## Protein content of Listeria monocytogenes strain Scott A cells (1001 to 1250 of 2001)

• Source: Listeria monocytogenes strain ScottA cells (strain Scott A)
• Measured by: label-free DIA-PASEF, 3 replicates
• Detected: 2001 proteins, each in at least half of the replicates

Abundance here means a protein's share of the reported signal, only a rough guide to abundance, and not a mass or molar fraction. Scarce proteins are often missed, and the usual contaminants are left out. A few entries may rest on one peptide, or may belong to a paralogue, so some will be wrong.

| rank | gene name | protein | share (ppm) | found in |
| --- | --- | --- | --- | --- |
| 1001 | lmo1153 | Lmo1153 protein | 130 | 3/3 |
| 1002 | spl | Peptidoglycan lytic protein P45 | 130 | 3/3 |
| 1003 | lmo1662 | Lmo1662 protein | 130 | 3/3 |
| 1004 | lmo0675 | Lmo0675 protein | 130 | 3/3 |
| 1005 | trmD | tRNA (guanine-N(1)-)-methyltransferase | 130 | 3/3 |
| 1006 | panD | Aspartate 1-decarboxylase | 130 | 3/3 |
| 1007 | lmo1918 | Lmo1918 protein | 130 | 3/3 |
| 1008 | lmo0952 | Lmo0952 protein | 130 | 3/3 |
| 1009 | rsgA1 | Small ribosomal subunit biogenesis GTPase RsgA 1 | 130 | 3/3 |
| 1010 | lepA | Elongation factor 4 | 130 | 3/3 |
| 1011 | lmo1729 | beta-glucosidase | 130 | 3/3 |
| 1012 | lmo1005 | Lmo1005 protein | 130 | 3/3 |
| 1013 | lmo0242 | Lmo0242 protein | 130 | 3/3 |
| 1014 | lmo1440 | Lmo1440 protein | 130 | 3/3 |
| 1015 | lmo2577 | Lmo2577 protein | 130 | 3/3 |
| 1016 | lmo1577 | UPF0173 metal-dependent hydrolase lmo1577 | 130 | 3/3 |
| 1017 | lmo2839 | Lmo2839 protein | 130 | 3/3 |
| 1018 | lmo1010 | Lmo1010 protein | 130 | 3/3 |
| 1019 | lmo0441 | Lmo0441 protein | 130 | 3/3 |
| 1020 | lmo2077 | Lmo2077 protein | 130 | 3/3 |
| 1021 | lmo1684 | Lmo1684 protein | 130 | 3/3 |
| 1022 | gpsB | Cell cycle protein GpsB | 130 | 3/3 |
| 1023 | lmo1776 | UPF0316 protein lmo1776 | 130 | 3/3 |
| 1024 | lmo1154 | Lmo1154 protein | 130 | 3/3 |
| 1025 | tagH | Teichoic acids export ATP-binding protein TagH | 130 | 3/3 |
| 1026 | lmo2486 | Lmo2486 protein | 120 | 3/3 |
| 1027 | lmo1608 | UPF0354 protein lmo1608 | 120 | 3/3 |
| 1028 | lmo1850 | Lmo1850 protein | 120 | 3/3 |
| 1029 | lmo1402 | Lmo1402 protein | 120 | 3/3 |
| 1030 | lmo2133 | Lmo2133 protein | 120 | 3/3 |
| 1031 | purK | N5-carboxyaminoimidazole ribonucleotide synthase | 120 | 3/3 |
| 1032 | rph | Ribonuclease PH | 120 | 3/3 |
| 1033 | lmo0267 | Lmo0267 protein | 120 | 3/3 |
| 1034 | lmo2431 | Lmo2431 protein | 120 | 3/3 |
| 1035 | lmo0531 | Lmo0531 protein | 120 | 3/3 |
| 1036 | lmo2447 | Lmo2447 protein | 120 | 3/3 |
| 1037 | tagD | Glycerol-3-phosphate cytidylyltransferase | 120 | 3/3 |
| 1038 | lmo2390 | Ferredoxin--NADP reductase 2 | 120 | 3/3 |
| 1039 | rpiA | Ribose-5-phosphate isomerase A | 120 | 3/3 |
| 1040 | lmo0877 | Lmo0877 protein | 120 | 3/3 |
| 1041 | rnc | Ribonuclease 3 | 120 | 3/3 |
| 1042 | lmo1151 | Lmo1151 protein | 120 | 3/3 |
| 1043 | secY | Protein translocase subunit SecY | 120 | 3/3 |
| 1044 | lmo0305 | Lmo0305 protein | 120 | 3/3 |
| 1045 | lmo2124 | Maltose/maltodextrin transport system permease protein | 120 | 2/3 |
| 1046 | addA | ATP-dependent helicase/nuclease subunit A | 120 | 3/3 |
| 1047 | lmo0977 | Lmo0977 protein | 120 | 3/3 |
| 1048 | lmo2001 | Lmo2001 protein | 120 | 3/3 |
| 1049 | lmo2386 | Lmo2386 protein | 120 | 3/3 |
| 1050 | lmo2564 | Probable tautomerase lmo2564 | 120 | 3/3 |
| 1051 | lmo0042 | Lmo0042 protein | 120 | 3/3 |
| 1052 | lmo2216 | Lmo2216 protein | 120 | 3/3 |
| 1053 | lmo0882 | Lmo0882 protein | 120 | 3/3 |
| 1054 | lmo2245 | Lmo2245 protein | 120 | 3/3 |
| 1055 | lmo0513 | Lmo0513 protein | 120 | 3/3 |
| 1056 | hslO | 33 kDa chaperonin | 120 | 3/3 |
| 1057 | lmo2153 | Lmo2153 protein | 120 | 3/3 |
| 1058 | lmo2762 | Lmo2762 protein | 120 | 3/3 |
| 1059 | lmo1704 | Lmo1704 protein | 120 | 2/3 |
| 1060 | lmo0790 | Cys-tRNA(Pro)/Cys-tRNA(Cys) deacylase | 120 | 3/3 |
| 1061 | lmo0670 | Lmo0670 protein | 120 | 3/3 |
| 1062 | lmo2726 | Lmo2726 protein | 120 | 3/3 |
| 1063 | lmo0439 | Lmo0439 protein | 120 | 3/3 |
| 1064 | lmo0288 | histidine kinase | 120 | 3/3 |
| 1065 | pgdA | Peptidoglycan-N-acetylglucosamine deacetylase PgdA | 120 | 3/3 |
| 1066 | lmo0047 | Lmo0047 protein | 120 | 3/3 |
| 1067 | lmo2300 | Putative terminase large subunit from Bacteriophage A118 | 110 | 3/3 |
| 1068 | rnhB | Ribonuclease HII | 110 | 3/3 |
| 1069 | lmo2262 | Lmo2262 protein | 110 | 3/3 |
| 1070 | lmo2117 | Lmo2117 protein | 110 | 3/3 |
| 1071 | lmo2207 | Lmo2207 protein | 110 | 3/3 |
| 1072 | lmo0121 | Lmo0121 protein | 110 | 3/3 |
| 1073 | lmo0650 | Lmo0650 protein | 110 | 3/3 |
| 1074 | lmo1915 | Lmo1915 protein | 110 | 3/3 |
| 1075 | lmo1158 | Lmo1158 protein | 110 | 3/3 |
| 1076 | lmo0078 | Lmo0078 protein | 110 | 3/3 |
| 1077 | lmo2463 | Lmo2463 protein | 110 | 3/3 |
| 1078 | lmo1910 | Lmo1910 protein | 110 | 3/3 |
| 1079 | lmo2232 | Lmo2232 protein | 110 | 3/3 |
| 1080 | aroK | Shikimate kinase | 110 | 3/3 |
| 1081 | spx | Global transcriptional regulator Spx | 110 | 3/3 |
| 1082 | lmo1866 | Putative pyruvate, phosphate dikinase regulatory protein 2 | 110 | 3/3 |
| 1083 | lmo1401 | Lmo1401 protein | 110 | 3/3 |
| 1084 | lmo1794 | Lmo1794 protein | 110 | 3/3 |
| 1085 | dnaD | DnaD protein | 110 | 3/3 |
| 1086 | lmo0941 | Lmo0941 protein | 110 | 3/3 |
| 1087 | tyrA | Prephenate dehydrogenase | 110 | 3/3 |
| 1088 | lmo1219 | Lmo1219 protein | 110 | 3/3 |
| 1089 | lmo0114 | Lmo0114 protein | 110 | 3/3 |
| 1090 | lmo2832 | Lmo2832 protein | 110 | 3/3 |
| 1091 | lmo2132 | Lmo2132 protein | 110 | 3/3 |
| 1092 | lmo1207 | Putative ABC transporter ATP-binding protein lmo1207 | 110 | 3/3 |
| 1093 | menA | 1,4-dihydroxy-2-naphthoate octaprenyltransferase | 110 | 3/3 |
| 1094 | sigL | RNA polymerase sigma-54 factor (Sigma-L) | 110 | 3/3 |
| 1095 | lmrB | Lincomycin resistance protein LmrB | 110 | 3/3 |
| 1096 | uppS | Isoprenyl transferase | 110 | 3/3 |
| 1097 | lmo1997 | Lmo1997 protein | 110 | 3/3 |
| 1098 | lmo2662 | Lmo2662 protein | 110 | 3/3 |
| 1099 | trxB | Thioredoxin reductase | 110 | 3/3 |
| 1100 | lmo2139 | Lmo2139 protein | 110 | 3/3 |
| 1101 | ppaX | Pyrophosphatase PpaX | 110 | 3/3 |
| 1102 | rqcH | Rqc2 homolog RqcH | 110 | 3/3 |
| 1103 | lmo0768 | Lmo0768 protein | 110 | 3/3 |
| 1104 | lmo1916 | Lmo1916 protein | 110 | 3/3 |
| 1105 | lmo0578 | Putative conserved membrane protein | 110 | 3/3 |
| 1106 | lmo1751 | Uncharacterized RNA methyltransferase lmo1751 | 110 | 3/3 |
| 1107 | lmo1282 | Lmo1282 protein | 110 | 3/3 |
| 1108 | lmo0656 | Lmo0656 protein | 110 | 3/3 |
| 1109 | lmo2046 | 2-dehydropantoate 2-reductase | 110 | 3/3 |
| 1110 | lmo2668 | Ascorbate-specific PTS system EIIA component | 110 | 3/3 |
| 1111 | lmo0624 | Lmo0624 protein | 110 | 3/3 |
| 1112 | cobQ | Cobyric acid synthase | 110 | 3/3 |
| 1113 | lmo0192 | Lmo0192 protein | 110 | 3/3 |
| 1114 | lmo0008 | Cardiolipin synthase | 110 | 3/3 |
| 1115 | lmo2694 | Lmo2694 protein | 110 | 3/3 |
| 1116 | lmo2641 | Lmo2641 protein | 110 | 3/3 |
| 1117 | lmo2844 | Lmo2844 protein | 110 | 3/3 |
| 1118 | lmo0948 | Lmo0948 protein | 110 | 3/3 |
| 1119 | gadA | Glutamate decarboxylase alpha | 110 | 2/3 |
| 1120 | lmo0397 | Lmo0397 protein | 110 | 3/3 |
| 1121 | lmo0601 | Lmo0601 protein | 110 | 3/3 |
| 1122 | lmo0517 | Lmo0517 protein | 110 | 3/3 |
| 1123 | lmo0161 | Lmo0161 protein | 100 | 3/3 |
| 1124 | cheY | Chemotaxis protein CheY | 100 | 3/3 |
| 1125 | lmo1324 | Lmo1324 protein | 100 | 3/3 |
| 1126 | lmo2571 | nicotinamidase | 100 | 3/3 |
| 1127 | lmo1898 | Lmo1898 protein | 100 | 3/3 |
| 1128 | lmo1741 | histidine kinase | 100 | 3/3 |
| 1129 | dat | D-alanine aminotransferase | 100 | 3/3 |
| 1130 | lmo2330 | Lmo2330 protein | 100 | 2/3 |
| 1131 | lmo1501 | UPF0473 protein lmo1501 | 100 | 3/3 |
| 1132 | qoxB | Quinol oxidase subunit 1 | 100 | 3/3 |
| 1133 | lmo0511 | Lmo0511 protein | 100 | 3/3 |
| 1134 | lmo0821 | Lmo0821 protein | 100 | 3/3 |
| 1135 | lmo0186 | Lmo0186 protein | 100 | 3/3 |
| 1136 | lmo0695 | Lmo0695 protein | 100 | 3/3 |
| 1137 | lmo1369 | Lmo1369 protein | 100 | 3/3 |
| 1138 | lmo1582 | Lmo1582 protein | 100 | 3/3 |
| 1139 | recN | DNA repair protein RecN | 100 | 3/3 |
| 1140 | lmo2368 | Lmo2368 protein | 100 | 3/3 |
| 1141 | lmo1875 | Lmo1875 protein | 100 | 3/3 |
| 1142 | coaX | Type III pantothenate kinase | 100 | 3/3 |
| 1143 | dacA | Diadenylate cyclase | 100 | 3/3 |
| 1144 | lmo1156 | Lmo1156 protein | 100 | 3/3 |
| 1145 | lmo0010 | mevalonate kinase | 100 | 3/3 |
| 1146 | lmo1593 | Lmo1593 protein | 100 | 3/3 |
| 1147 | lmo1214 | Lmo1214 protein | 100 | 3/3 |
| 1148 | lmo1173 | histidine kinase | 100 | 3/3 |
| 1149 | lmo0625 | Lmo0625 protein | 100 | 3/3 |
| 1150 | lmo1405 | Glycerol uptake operon antiterminator regulatory protein | 100 | 3/3 |
| 1151 | thrB | Homoserine kinase | 100 | 3/3 |
| 1152 | lmo2384 | Lmo2384 protein | 100 | 3/3 |
| 1153 | lmo2055 | Lmo2055 protein | 100 | 3/3 |
| 1154 | lmo2667 | Lmo2667 protein | 100 | 3/3 |
| 1155 | ispE | 4-diphosphocytidyl-2-C-methyl-D-erythritol kinase | 100 | 3/3 |
| 1156 | lmo0425 | Lmo0425 protein | 100 | 3/3 |
| 1157 | dtd | D-aminoacyl-tRNA deacylase | 100 | 3/3 |
| 1158 | lmo1487 | bis(5'-nucleosyl)-tetraphosphatase (symmetrical) | 100 | 3/3 |
| 1159 | truB | tRNA pseudouridine synthase B | 100 | 3/3 |
| 1160 | tarI | Ribitol-5-phosphate cytidylyltransferase | 100 | 3/3 |
| 1161 | lmo2302 | Lmo2302 protein | 100 | 3/3 |
| 1162 | pyrC | Dihydroorotase | 100 | 3/3 |
| 1163 | lmo0819 | Lmo0819 protein | 100 | 3/3 |
| 1164 | lmo0538 | Lmo0538 protein | 100 | 3/3 |
| 1165 | lmo2215 | Lmo2215 protein | 100 | 3/3 |
| 1166 | lmo0111 | Lmo0111 protein | 100 | 3/3 |
| 1167 | lmo1090 | Lmo1090 protein | 100 | 3/3 |
| 1168 | arcA | Arginine deiminase | 100 | 3/3 |
| 1169 | lmo2393 | Lmo2393 protein | 99 | 3/3 |
| 1170 | lmo2407 | Lmo2407 protein | 99 | 3/3 |
| 1171 | lmo1940 | asparaginase | 99 | 3/3 |
| 1172 | lmo1155 | Lmo1155 protein | 99 | 3/3 |
| 1173 | murE | UDP-N-acetylmuramoyl-L-alanyl-D-glutamate--2,6-diaminopimelate ligase | 99 | 3/3 |
| 1174 | zurR | Transcriptional regulator ZurR | 99 | 3/3 |
| 1175 | lmo1396 | CDP-diacylglycerol--glycerol-3-phosphate 3-phosphatidyltransferase | 99 | 3/3 |
| 1176 | lmo2144 | Lmo2144 protein | 99 | 3/3 |
| 1177 | sepF | Cell division protein SepF | 99 | 3/3 |
| 1178 | gltC | Transcription activator of glutamate synthase operon GltC | 98 | 3/3 |
| 1179 | lmo0969 | Pseudouridine synthase | 98 | 3/3 |
| 1180 | lmo2689 | Magnesium-transporting ATPase, P-type 1 | 98 | 3/3 |
| 1181 | lmo2593 | Lmo2593 protein | 98 | 3/3 |
| 1182 | rsgA2 | Small ribosomal subunit biogenesis GTPase RsgA 2 | 98 | 3/3 |
| 1183 | lmo0375 | Lmo0375 protein | 98 | 3/3 |
| 1184 | mraZ | Transcriptional regulator MraZ | 98 | 3/3 |
| 1185 | lmo0050 | Lmo0050 protein | 97 | 3/3 |
| 1186 | lmo2164 | Lmo2164 protein | 97 | 3/3 |
| 1187 | lmo2541 | Threonylcarbamoyl-AMP synthase | 97 | 3/3 |
| 1188 | lmo2263 | Lmo2263 protein | 97 | 3/3 |
| 1189 | lmo2759 | Macro domain-containing protein lmo2759 | 97 | 3/3 |
| 1190 | lmo0191 | Carbohydrate deacetylase | 97 | 3/3 |
| 1191 | lmo1661 | Lmo1661 protein | 96 | 3/3 |
| 1192 | lmo1930 | Lmo1930 protein | 96 | 3/3 |
| 1193 | lmo2254 | Lmo2254 protein | 96 | 3/3 |
| 1194 | lmo1525 | Single-stranded-DNA-specific exonuclease RecJ | 96 | 3/3 |
| 1195 | lmo2331 | Lmo2331 protein | 96 | 3/3 |
| 1196 | lmo1932 | Lmo1932 protein | 96 | 3/3 |
| 1197 | lmo1881 | 5'-3' exonuclease | 96 | 3/3 |
| 1198 | lmo2805 | Lmo2805 protein | 96 | 3/3 |
| 1199 | lmo0334 | Lmo0334 protein | 95 | 2/3 |
| 1200 | lmo0730 | Lmo0730 protein | 95 | 3/3 |
| 1201 | dltA | D-alanine--D-alanyl carrier protein ligase | 95 | 3/3 |
| 1202 | lmo2141 | Lmo2141 protein | 95 | 3/3 |
| 1203 | ruvB | Holliday junction branch migration complex subunit RuvB | 95 | 3/3 |
| 1204 | lmo1470 | Ribosomal RNA small subunit methyltransferase E | 95 | 3/3 |
| 1205 | lmo2451 | Protein-export membrane protein SecG | 94 | 3/3 |
| 1206 | priA | ATP-dependent DNA helicase PriA | 94 | 3/3 |
| 1207 | lmo0921 | Lmo0921 protein | 94 | 3/3 |
| 1208 | ilvC | Ketol-acid reductoisomerase (NADP(+)) | 94 | 3/3 |
| 1209 | lmo0004 | Lmo0004 protein | 94 | 3/3 |
| 1210 | recX | Regulatory protein RecX | 94 | 3/3 |
| 1211 | cbiH | CbiH protein | 94 | 3/3 |
| 1212 | lmo2677 | Lmo2677 protein | 94 | 3/3 |
| 1213 | lmo2572 | Lmo2572 protein | 94 | 3/3 |
| 1214 | sbcD | Nuclease SbcCD subunit D | 94 | 3/3 |
| 1215 | lmo0714 | Flagellar motor switch protein FliG | 94 | 3/3 |
| 1216 | lmo1309 | Lmo1309 protein | 94 | 3/3 |
| 1217 | lgt | Phosphatidylglycerol--prolipoprotein diacylglyceryl transferase | 93 | 3/3 |
| 1218 | lmo0764 | lipoate--protein ligase | 93 | 3/3 |
| 1219 | lmo2836 | Lmo2836 protein | 93 | 3/3 |
| 1220 | lmo0802 | Lmo0802 protein | 93 | 3/3 |
| 1221 | recR | Recombination protein RecR | 93 | 3/3 |
| 1222 | lmo0546 | Lmo0546 protein | 93 | 3/3 |
| 1223 | lmo1946 | Lmo1946 protein | 93 | 3/3 |
| 1224 | lmo0803 | Lmo0803 protein | 93 | 3/3 |
| 1225 | lmo0399 | Lmo0399 protein | 92 | 3/3 |
| 1226 | lmo2698 | Lmo2698 protein | 92 | 3/3 |
| 1227 | rnmV | Ribonuclease M5 | 92 | 3/3 |
| 1228 | lmo2109 | Lmo2109 protein | 92 | 3/3 |
| 1229 | lmo1692 | Lmo1692 protein | 92 | 3/3 |
| 1230 | accD | Acetyl-coenzyme A carboxylase carboxyl transferase subunit beta | 92 | 3/3 |
| 1231 | ltrC | Low temperature requirement C protein, also similar to B. subtilis YutG protein | 92 | 3/3 |
| 1232 | lmo2494 | Phosphate-specific transport system accessory protein PhoU | 92 | 3/3 |
| 1233 | lmo1962 | Lmo1962 protein | 92 | 3/3 |
| 1234 | lmo1992 | Alpha-acetolactate decarboxylase | 91 | 3/3 |
| 1235 | lisK | Signal transduction histidine-protein kinase ArlS | 91 | 3/3 |
| 1236 | lmo1249 | Lmo1249 protein | 91 | 3/3 |
| 1237 | murA1 | UDP-N-acetylglucosamine 1-carboxyvinyltransferase 1 | 91 | 3/3 |
| 1238 | birA | Bifunctional ligase/repressor BirA | 91 | 3/3 |
| 1239 | lmo0967 | GTP diphosphokinase | 90 | 3/3 |
| 1240 | ackA2 | Acetate kinase 2 | 90 | 3/3 |
| 1241 | lmo1039 | Lmo1039 protein | 90 | 3/3 |
| 1242 | lmo2266 | Lmo2266 protein | 90 | 3/3 |
| 1243 | aguA1 | Putative agmatine deiminase 1 | 90 | 3/3 |
| 1244 | lmo2366 | Lmo2366 protein | 90 | 3/3 |
| 1245 | lmo0870 | Lmo0870 protein | 90 | 3/3 |
| 1246 | lmo1363 | Farnesyl diphosphate synthase | 90 | 3/3 |
| 1247 | lmo0905 | Lmo0905 protein | 90 | 3/3 |
| 1248 | tadA | tRNA-specific adenosine deaminase | 89 | 3/3 |
| 1249 | lmo2454 | Lmo2454 protein | 89 | 3/3 |
| 1250 | lmo2360 | Transmembrane protein | 89 | 3/3 |